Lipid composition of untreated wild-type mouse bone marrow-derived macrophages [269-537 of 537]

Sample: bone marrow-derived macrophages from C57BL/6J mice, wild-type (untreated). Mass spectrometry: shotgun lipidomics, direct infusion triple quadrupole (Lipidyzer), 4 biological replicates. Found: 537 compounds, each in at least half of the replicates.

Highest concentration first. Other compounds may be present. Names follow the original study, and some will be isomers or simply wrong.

269. DG 14:0_16:0
270. TG 16:0_35:2
271. TG 18:1_35:1
272. TG 16:0_38:2
273. Hex2Cer 24:0
274. PC 18:2/20:3
275. PE 16:0/17:0
276. TG 16:1_36:1
277. PE O-18:0/18:0
278. Cer 18:0;O2/16:0
279. DG 16:1_18:0
280. DG 16:0_20:4
281. DG 18:0_18:2
282. Hex2Cer 16:0
283. FA 18:3
284. DG 16:0_20:3
285. TG 16:1_34:0
286. TG 18:0_34:2
287. CE 18:0
288. DG 18:1_22:4
289. TG 16:0_33:0
290. TG 16:1_36:2
291. PC 18:1/20:5
292. PE O-16:0/18:0
293. DG 16:0_18:2
294. DG 18:1_20:2
295. TG 18:1_33:0
296. LPE 16:1
297. TG 18:1_30:0
298. PE 18:0/22:2
299. Cer 18:1;O2/22:1
300. TG 16:0_38:1
301. TG 20:1_34:0
302. Cer 18:1;O2/18:0
303. TG 20:1_36:1
304. TG 20:1_36:2
305. PE 18:1/22:1
306. LPE 20:4
307. TG 14:0_34:1
308. Cer 18:0;O2/22:0
309. PE 18:0/18:3
310. TG 20:1_32:0
311. PE 14:0/16:1
312. PE 14:0/20:4
313. TG 16:1_32:0
314. PE 18:2/18:2
315. LPC 18:2
316. TG 18:0_36:0
317. PE P-18:0/18:3
318. PE O-16:0/22:2
319. FA 18:4
320. Hex2Cer 24:1
321. CE 22:6
322. TG 18:0_38:2
323. PE 18:2/20:1
324. TG 18:0_33:1
325. LPC 17:0
326. PE 18:0/14:0
327. TG 16:0_30:0
328. LPE 20:3
329. Cer 18:1;O2/20:0
330. CE 14:0
331. TG 17:0_34:1
332. TG 18:1_31:0
333. PE 16:0/14:0
334. HexCer with a 26:1 acyl chain
335. PE 18:1/22:2
336. DG 14:0_16:1
337. PE 18:0/14:1
338. TG 18:1_36:3
339. TG 18:1_38:3
340. TG 16:0_35:0
341. TG 14:0_36:1
342. PE P-18:1/18:3
343. TG 18:0_33:0
344. TG 18:0_30:0
345. TG 18:0_35:1
346. PE 18:2/20:3
347. TG 18:2_35:2
348. DG 15:0_18:1
349. DG 18:1_22:6
350. TG 16:0_31:0
351. TG 16:0_36:7
352. TG 16:0_38:3
353. LPC 20:4
354. CE 20:3
355. PE O-18:0/22:1
356. DG 16:0_22:6
357. DG 16:0_22:5
358. TG 16:0_37:2
359. TG 14:0_34:0
360. PE 18:1/18:3
361. DG 18:0_22:6
362. TG 20:2_34:1
363. TG 16:0_36:3
364. TG 18:2_34:1
365. PE 16:0/22:1
366. TG 14:0_36:2
367. TG 18:0_38:3
368. LPE 17:0
369. CE 17:0
370. PE 18:2/22:4
371. LPE 18:2
372. TG 22:4_36:2
373. CE 15:0
374. TG 20:4_36:1
375. TG 18:1_37:2
376. CE 20:1
377. TG 16:0_37:1
378. TG 16:1_36:0
379. DG 18:1_22:5
380. TG 18:1_38:4
381. TG 18:0_38:4
382. TG 16:1_32:1
383. TG 18:1_35:0
384. TG 15:0_34:1
385. LPE 20:1
386. TG 22:6_34:1
387. DG 16:1_16:1
388. TG 18:0_36:3
389. TG 14:0_32:0
390. HexCer with a 26:0 acyl chain
391. TG 20:0_34:1
392. TG 18:0_31:0
393. TG 20:3_36:1
394. DG 20:0_20:0
395. LPE 20:2
396. TG 16:1_34:2
397. TG 16:0_38:4
398. TG 18:1_38:5
399. TG 17:0_36:2
400. TG 20:3_34:1
401. TG 18:2_36:1
402. TG 20:1_32:1
403. PE 18:2/20:2
404. TG 22:5_34:1
405. TG 20:4_34:1
406. TG 20:2_34:0
407. TG 18:1_37:1
408. TG 20:2_36:1
409. TG 20:4_34:0
410. Cer 18:1;O2/26:1
411. TG 17:0_34:0
412. TG 18:0_38:5
413. CE 20:5
414. TG 17:0_32:0
415. TG 16:1_33:1
416. TG 18:2_34:0
417. TG 17:0_36:1
418. TG 20:3_34:0
419. CE 22:5
420. TG 20:1_34:2
421. CE 20:2
422. TG 20:4_36:0
423. TG 15:0_36:2
424. TG 16:1_35:1
425. TG 18:2_36:2
426. PE 16:0/22:2
427. LPC 20:3
428. TG 15:0_36:1
429. TG 22:6_36:1
430. TG 20:2_36:2
431. TG 22:6_34:0
432. CE 20:0
433. TG 16:0_40:6
434. TG 16:0_40:5
435. TG 16:0_38:5
436. TG 20:4_36:2
437. TG 16:1_38:2
438. CE 18:3
439. TG 20:2_32:0
440. TG 15:0_34:0
441. TG 18:1_40:5
442. TG 18:2_32:0
443. TG 16:1_33:0
444. TG 22:5_36:1
445. TG 22:5_34:0
446. TG 22:6_36:2
447. TG 18:1_40:6
448. TG 16:0_38:0
449. TG 12:0_24:0
450. TG 20:5_36:2
451. TG 18:1_40:2
452. TG 18:1_31:1
453. TG 18:1_38:0
454. TG 14:0_36:0
455. TG 14:0_32:1
456. TG 22:6_32:0
457. TG 18:1_32:2
458. TG 18:0_40:6
459. TG 20:0_36:2
460. TG 20:3_36:2
461. TG 18:1_30:1
462. TG 17:0_32:1
463. TG 14:0_35:1
464. TG 16:0_40:2
465. TG 14:0_33:1
466. TG 20:0_32:0
467. TG 22:5_32:0
468. TG 16:0_32:2
469. TG 15:0_32:0
470. TG 16:1_35:2
471. TG 18:0_36:4
472. TG 18:1_36:4
473. TG 16:0_31:1
474. TG 22:5_36:2
475. TG 20:3_32:0
476. TG 18:1_40:4
477. TG 16:0_40:1
478. TG 14:0_34:2
479. TG 16:1_30:0
480. TG 16:0_33:2
481. TG 18:1_40:1
482. TG 18:1_37:4
483. TG 22:4_34:1
484. TG 16:0_40:4
485. TG 16:1_31:0
486. TG 16:0_30:1
487. CE 22:2
488. TG 16:0_37:3
489. TG 17:0_34:2
490. TG 20:1_30:0
491. TG 22:6_33:1
492. TG 20:4_36:4
493. TG 18:2_36:0
494. TG 14:0_33:0
495. TG 20:2_32:1
496. TG 18:1_37:3
497. TG 18:1_38:6
498. TG 18:0_32:2
499. TG 22:4_34:0
500. TG 14:0_38:2
501. TG 12:0_26:0
502. TG 12:0_36:2
503. TG 17:0_30:0
504. TG 16:0_38:6
505. TG 15:0_40:7
506. TG 18:1_34:6
507. TG 14:1_36:1
508. TG 18:2_32:1
509. TG 16:0_37:0
510. TG 16:0_36:4
511. TG 16:0_40:3
512. TG 16:1_36:7
513. TG 18:1_38:7
514. TG 14:0_35:2
515. TG 18:1_40:7
516. TG 20:1_36:3
517. CE 22:4
518. TG 12:0_36:1
519. TG 16:1_38:3
520. LPE 15:0
521. TG 15:0_32:1
522. TG 20:4_32:0
523. TG 20:4_38:4
524. TG 18:1_34:3
525. TG 16:0_40:7
526. TG 22:6_32:1
527. TG 20:2_34:2
528. TG 18:1_29:0
529. TG 18:1_37:0
530. TG 14:0_30:0
531. TG 18:2_34:2
532. TG 18:0_38:6
533. TG 22:5_32:1
534. TG 15:0_34:2
535. TG 18:0_34:3
536. TG 22:6_34:2
537. TG 16:0_39:1